Title: TG 17:0_32:2

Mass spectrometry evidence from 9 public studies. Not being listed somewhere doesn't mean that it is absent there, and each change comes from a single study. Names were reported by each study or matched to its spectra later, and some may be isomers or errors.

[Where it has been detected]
- blood plasma (Homo sapiens); 3 studies
- blood serum (Homo sapiens); 1 study
- umbilical cord blood plasma (Homo sapiens); 1 study
- MCF-7 cells (Homo sapiens); 1 study
- T-47D cells (Homo sapiens); 1 study
- A549 cells (Homo sapiens); 1 study
- liver (Mus musculus); 1 study

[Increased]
- TLR2 ligand (48 h) vs no ligand, both preloaded with acetylated LDL, in bone marrow-derived macrophages from male C57BL/6J mice: 1.7-fold (n=4)
- TLR3 ligand (48 h) vs no ligand, both preloaded with acetylated LDL, in bone marrow-derived macrophages from male C57BL/6J mice: 4.3-fold (n=4)
- TLR4 ligand (48 h) vs no ligand, both preloaded with acetylated LDL, in bone marrow-derived macrophages from male C57BL/6J mice: 10-fold (n=4)
- TLR7 ligand (48 h) vs no ligand, both preloaded with acetylated LDL, in bone marrow-derived macrophages from male C57BL/6J mice: 7.1-fold (n=4)
- TLR9 ligand (48 h) vs no ligand, both preloaded with acetylated LDL, in bone marrow-derived macrophages from male C57BL/6J mice: 2.5-fold (n=4)

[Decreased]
- giredestrant plus palbociclib (7 days) vs DMSO, in human T-47D breast cancer cells: 2.1-fold (n=4)